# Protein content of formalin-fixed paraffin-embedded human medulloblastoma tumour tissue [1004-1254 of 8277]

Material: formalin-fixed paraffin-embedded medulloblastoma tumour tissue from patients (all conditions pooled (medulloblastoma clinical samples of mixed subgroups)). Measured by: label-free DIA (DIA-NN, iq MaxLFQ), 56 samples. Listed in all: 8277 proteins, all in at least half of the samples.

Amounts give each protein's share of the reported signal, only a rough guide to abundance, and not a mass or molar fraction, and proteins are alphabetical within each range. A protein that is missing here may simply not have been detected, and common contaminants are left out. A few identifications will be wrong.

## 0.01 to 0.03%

| symbol | description |
| --- | --- |
| AASDHPPT | L-aminoadipate-semialdehyde dehydrogenase-phosphopantetheinyl transferase |
| ABHD16A | Phosphatidylserine lipase ABHD16A |
| ABI2 | Abl interactor 2 |
| ACACA | Acetyl-CoA carboxylase 1 |
| ACADVL | Very long-chain specific acyl-CoA dehydrogenase, mitochondrial |
| ACAT2 | Acetyl-CoA acetyltransferase, cytosolic |
| ACOT7 | Cytosolic acyl coenzyme A thioester hydrolase |
| ACP2 | Lysosomal acid phosphatase |
| ACTR1A | Alpha-centractin |
| ADD2 | Beta-adducin |
| ADNP | Activity-dependent neuroprotector homeobox protein |
| ADPRS | ADP-ribosylhydrolase ARH3 |
| AFDN | Afadin |
| AGPAT1 | 1-acyl-sn-glycerol-3-phosphate acyltransferase alpha |
| AHNAK | Neuroblast differentiation-associated protein AHNAK |
| AIFM1 | Apoptosis-inducing factor 1, mitochondrial |
| ALDH1B1 | Aldehyde dehydrogenase X, mitochondrial |
| ALDH3A2 | Aldehyde dehydrogenase family 3 member A2 |
| ALDH5A1 | Succinate-semialdehyde dehydrogenase, mitochondrial |
| ALYREF | THO complex subunit 4 |
| AMER2 | APC membrane recruitment protein 2 |
| AMPH | Amphiphysin |
| ANK1 | Ankyrin-1 |
| ANP32B | Acidic leucine-rich nuclear phosphoprotein 32 family member B |
| APOA2 | Apolipoprotein A-II |
| APOA4 | Apolipoprotein A-IV |
| APOB | Apolipoprotein B-100 |
| ARCN1 | Coatomer subunit delta |
| ARID1A | AT-rich interactive domain-containing protein 1A |
| ARL6IP5 | PRA1 family protein 3 |
| ASRGL1 | Isoaspartyl peptidase/L-asparaginase |
| ATAD3A | ATPase family AAA domain-containing protein 3A |
| ATP1A2 | Sodium/potassium-transporting ATPase subunit alpha-2 |
| ATP1A3 | Sodium/potassium-transporting ATPase subunit alpha-3 |
| ATP2B1 | Plasma membrane calcium-transporting ATPase 1 |
| ATP5ME | ATP synthase F(0) complex subunit e, mitochondrial |
| ATP5PD | ATP synthase peripheral stalk subunit d, mitochondrial |
| ATP6V0D1 | V-type proton ATPase subunit d 1 |
| BAZ1B | Tyrosine-protein kinase BAZ1B |
| BCKDHA | 2-oxoisovalerate dehydrogenase subunit alpha, mitochondrial |
| BLMH | Bleomycin hydrolase |
| BLVRB | Flavin reductase (NADPH) |
| CADM4 | Cell adhesion molecule 4 |
| CALD1 | Caldesmon |
| CALU | Calumenin |
| CAP1 | Adenylyl cyclase-associated protein 1 |
| CAPRIN1 | Caprin-1 |
| CAPZA1 | F-actin-capping protein subunit alpha-1 |
| CCAR1 | Cell division cycle and apoptosis regulator protein 1 |
| CDC37 | Hsp90 co-chaperone Cdc37 |
| CDK6 | Cyclin-dependent kinase 6 |
| CFAP20 | Cilia- and flagella-associated protein 20 |
| CGGBP1 | CGG triplet repeat-binding protein 1 |
| CKAP5 | Cytoskeleton-associated protein 5 |
| CLIC4 | Chloride intracellular channel protein 4 |
| CLNS1A | Methylosome subunit pICln |
| COL12A1 | Collagen alpha-1(XII) chain |
| COPG2 | Coatomer subunit gamma-2 |
| COPS2 | COP9 signalosome complex subunit 2 |
| COPS4 | COP9 signalosome complex subunit 4 |
| COPS6 | COP9 signalosome complex subunit 6 |
| CORO2B | Coronin-2B |
| COTL1 | Coactosin-like protein |
| COX6B1 | Cytochrome c oxidase subunit 6B1 |
| CP | Ceruloplasmin |
| CREB1 | Cyclic AMP-responsive element-binding protein 1 |
| CSNK2B | Casein kinase II subunit beta |
| CTNND1 | Catenin delta-1 |
| CTSB | Cathepsin B |
| CTSG | Cathepsin G |
| CXADR | Coxsackievirus and adenovirus receptor |
| CYB5B | Cytochrome b5 type B |
| DBNL | Drebrin-like protein |
| DCN | Decorin |
| DCTN4 | Dynactin subunit 4 |
| DDX19A | ATP-dependent RNA helicase DDX19A |
| DDX21 | Nucleolar RNA helicase 2 |
| DERL1 | Derlin-1 |
| DOCK7 | Dedicator of cytokinesis protein 7 |
| DYNC1LI1 | Cytoplasmic dynein 1 light intermediate chain 1 |
| ECHS1 | Enoyl-CoA hydratase, mitochondrial |
| EDC4 | Enhancer of mRNA-decapping protein 4 |
| EIF3E | Eukaryotic translation initiation factor 3 subunit E |
| EIF3L | Eukaryotic translation initiation factor 3 subunit L |
| EIF4E | Eukaryotic translation initiation factor 4E |
| EIF4G1 | Eukaryotic translation initiation factor 4 gamma 1 |
| EIF6 | Eukaryotic translation initiation factor 6 |
| ELAVL3 | ELAV-like protein 3 |
| EMD | Emerin |
| EMILIN1 | EMILIN-1 |
| ENAH | Protein enabled homolog |
| EPB41 | Protein 4.1 |
| ERGIC1 | Endoplasmic reticulum-Golgi intermediate compartment protein 1 |
| F13A1 | Coagulation factor XIII A chain |
| FAM120A | Constitutive coactivator of PPAR-gamma-like protein 1 |
| FARSA | Phenylalanine--tRNA ligase alpha subunit |
| FBN1 | Fibrillin-1 |
| FDXR | NADPH:adrenodoxin oxidoreductase, mitochondrial |
| FLNB | Filamin-B |
| FLOT2 | Flotillin-2 |
| FNBP1L | Formin-binding protein 1-like |
| FUBP3 | Far upstream element-binding protein 3 |
| GAA | Lysosomal alpha-glucosidase |
| GAR1 | H/ACA ribonucleoprotein complex subunit 1 |
| GATD3 | Glutamine amidotransferase-like class 1 domain-containing protein 3, mitochondrial |
| GCDH | Glutaryl-CoA dehydrogenase, mitochondrial |
| GCN1 | Stalled ribosome sensor GCN1 |
| GLRX3 | Glutaredoxin-3 |
| GMPS | GMP synthase [glutamine-hydrolyzing] |
| GPC2 | Glypican-2 |
| GPX1 | Glutathione peroxidase 1 |
| GTPBP1 | GTP-binding protein 1 |
| GUK1 | Guanylate kinase |
| HAGH | Hydroxyacylglutathione hydrolase, mitochondrial |
| HDHD2 | Haloacid dehalogenase-like hydrolase domain-containing protein 2 |
| HDLBP | Vigilin |
| HPCAL1 | Hippocalcin-like protein 1 |
| IDH3B | Isocitrate dehydrogenase [NAD] subunit beta, mitochondrial |
| IGHG2 | Immunoglobulin heavy constant gamma 2 |
| IGKV2-30 | Immunoglobulin kappa variable 2-30 |
| IK | Protein Red |
| ILKAP | Integrin-linked kinase-associated serine/threonine phosphatase 2C |
| IMPA1 | Inositol monophosphatase 1 |
| IMPDH2 | Inosine-5'-monophosphate dehydrogenase 2 |
| IPO9 | Importin-9 |
| ISOC1 | Isochorismatase domain-containing protein 1 |
| IVD | Isovaleryl-CoA dehydrogenase, mitochondrial |
| KARS1 | Lysine--tRNA ligase |
| KBTBD11 | Kelch repeat and BTB domain-containing protein 11 |
| KIF2A | Kinesin-like protein KIF2A |
| KNG1 | Kininogen-1 |
| LAMP1 | Lysosome-associated membrane glycoprotein 1 |
| LCMT1 | Leucine carboxyl methyltransferase 1 |
| LEMD2 | LEM domain-containing protein 2 |
| LGALS3 | Galectin-3 |
| LGALS3BP | Galectin-3-binding protein |
| LIG3 | DNA ligase 3 |
| LNPK | Endoplasmic reticulum junction formation protein lunapark |
| LONP1 | Lon protease homolog, mitochondrial |
| LSM8 | U6 snRNA-associated Sm-like protein LSm8 |
| LUC7L3 | Luc7-like protein 3 |
| MAP1S | Microtubule-associated protein 1S |
| MAPRE3 | Microtubule-associated protein RP/EB family member 3 |
| MECP2 | Methyl-CpG-binding protein 2 |
| MOGS | Mannosyl-oligosaccharide glucosidase |
| MPG | DNA-3-methyladenine glycosylase |
| MSH2 | DNA mismatch repair protein Msh2 |
| MTA1 | Metastasis-associated protein MTA1 |
| MTA2 | Metastasis-associated protein MTA2 |
| MTAP | S-methyl-5'-thioadenosine phosphorylase |
| NAE1 | NEDD8-activating enzyme E1 regulatory subunit |
| NDRG3 | Protein NDRG3 |
| NDUFB8 | NADH dehydrogenase [ubiquinone] 1 beta subcomplex subunit 8, mitochondrial |
| NDUFS2 | NADH dehydrogenase [ubiquinone] iron-sulfur protein 2, mitochondrial |
| NIT2 | Omega-amidase NIT2 |
| NME2P1/NME2 | Putative nucleoside diphosphate kinase |
| NPTN | Neuroplastin |
| NRAS | GTPase NRas |
| NTPCR | Cancer-related nucleoside-triphosphatase |
| OXCT1 | Succinyl-CoA:3-ketoacid coenzyme A transferase 1, mitochondrial |
| PABPN1 | Polyadenylate-binding protein 2 |
| PBRM1 | Protein polybromo-1 |
| PCCA | Propionyl-CoA carboxylase alpha chain, mitochondrial |
| PCCB | Propionyl-CoA carboxylase beta chain, mitochondrial |
| PDCD10 | Programmed cell death protein 10 |
| PELP1 | Proline-, glutamic acid- and leucine-rich protein 1 |
| PHYKPL | 5-phosphohydroxy-L-lysine phospho-lyase |
| PLG | Plasminogen |
| PMVK | Phosphomevalonate kinase |
| POSTN | Periostin |
| PRDX4 | Peroxiredoxin-4 |
| PRKRA | Interferon-inducible double-stranded RNA-dependent protein kinase activator A |
| PRPF4 | U4/U6 small nuclear ribonucleoprotein Prp4 |
| PRPF40A | Pre-mRNA-processing factor 40 homolog A |
| PSMA2 | Proteasome subunit alpha type-2 |
| PSMD7 | 26S proteasome non-ATPase regulatory subunit 7 |
| PTK7 | Inactive tyrosine-protein kinase 7 |
| PTPN23 | Tyrosine-protein phosphatase non-receptor type 23 |
| PURB | Transcriptional regulator protein Pur-beta |
| RAD21 | Double-strand-break repair protein rad21 homolog |
| RAMAC | RNA guanine-N7 methyltransferase activating subunit |
| RANGAP1 | Ran GTPase-activating protein 1 |
| RBM8A | RNA-binding protein 8A |
| RIC8A | Chaperone Ric-8A |
| RNH1 | Ribonuclease inhibitor |
| RO60 | RNA-binding protein RO60 |
| RPL19 | Large ribosomal subunit protein eL19 |
| RPL27 | Large ribosomal subunit protein eL27 |
| RPL30 | Large ribosomal subunit protein eL30 |
| RPL38 | Large ribosomal subunit protein eL38 |
| RPRD1A | Regulation of nuclear pre-mRNA domain-containing protein 1A |
| RPS12 | Small ribosomal subunit protein eS12 |
| RRAGB/RRAGA | Ras-related GTP-binding protein B |
| RTCA | RNA 3'-terminal phosphate cyclase |
| S100A4 | Protein S100-A4 |
| SAMM50 | Sorting and assembly machinery component 50 homolog |
| SARM1 | NAD(+) hydrolase SARM1 |
| SBDS | Ribosome maturation protein SBDS |
| SCRN1 | Secernin-1 |
| SDHA | Succinate dehydrogenase [ubiquinone] flavoprotein subunit, mitochondrial |
| SEC61B | Protein transport protein Sec61 subunit beta |
| SEZ6L | Seizure 6-like protein |
| SF3A2 | Splicing factor 3A subunit 2 |
| SGTA | Small glutamine-rich tetratricopeptide repeat-containing protein alpha |
| SH3GL2 | Endophilin-A1 |
| SLC25A24 | Mitochondrial adenyl nucleotide antiporter SLC25A24 |
| SLC3A2 | Amino acid transporter heavy chain SLC3A2 |
| SMARCA5 | SWI/SNF-related matrix-associated actin-dependent regulator of chromatin subfamily A member 5 |
| SMARCE1 | SWI/SNF-related matrix-associated actin-dependent regulator of chromatin subfamily E member 1 |
| SNRNP40 | U5 small nuclear ribonucleoprotein 40 kDa protein |
| SNRPC | U1 small nuclear ribonucleoprotein C |
| SNRPGP15/SNRPG | Putative small nuclear ribonucleoprotein G-like protein 15 |
| SORD | Sorbitol dehydrogenase |
| SPTB | Spectrin beta chain, erythrocytic |
| SPTBN2 | Spectrin beta chain, non-erythrocytic 2 |
| SSB | Lupus La protein |
| SSR1 | Translocon-associated protein subunit alpha |
| SSR4 | Translocon-associated protein subunit delta |
| TBCD | Tubulin-specific chaperone D |
| TFRC | Transferrin receptor protein 1 |
| TGM2 | Protein-glutamine gamma-glutamyltransferase 2 |
| TIA1 | Cytotoxic granule associated RNA binding protein TIA1 |
| TJP1 | Tight junction protein 1 |
| TMED10 | Transmembrane emp24 domain-containing protein 10 |
| TMEM33 | Transmembrane protein 33 |
| TMSB10 | Thymosin beta-10 |
| TMSB4X | Thymosin beta-4 |
| TMX4 | Thioredoxin-related transmembrane protein 4 |
| TOMM70 | Mitochondrial import receptor subunit TOM70 |
| TPP2 | Tripeptidyl-peptidase 2 |
| TPR | Nucleoprotein TPR |
| TUBGCP2 | Gamma-tubulin complex component 2 |
| UBA6 | Ubiquitin-like modifier-activating enzyme 6 |
| UBAP2L | Ubiquitin-associated protein 2-like |
| UBE2E1/UBE2E3/UBE2E2 | Ubiquitin-conjugating enzyme E2 E1 |
| UBL5 | Ubiquitin-like protein 5 |
| UBXN1 | UBX domain-containing protein 1 |
| UCHL5 | Ubiquitin carboxyl-terminal hydrolase isozyme L5 |
| UPF1 | Regulator of nonsense transcripts 1 |
| UQCRQ | Cytochrome b-c1 complex subunit 8 |
| USO1 | General vesicular transport factor p115 |
| VAPA | Vesicle-associated membrane protein-associated protein A |
| VAT1L | Synaptic vesicle membrane protein VAT-1 homolog-like |
| VWF | von Willebrand factor |
| WARS1 | Tryptophan--tRNA ligase, cytoplasmic |
| WBP2 | WW domain-binding protein 2 |
| WDR82 | WD repeat-containing protein 82 |
| WRNIP1 | ATPase WRNIP1 |
| XAB2 | Pre-mRNA-splicing factor SYF1 |
| XRN2 | 5'-3' exoribonuclease 2 |
| YLPM1 | YLP motif-containing protein 1 |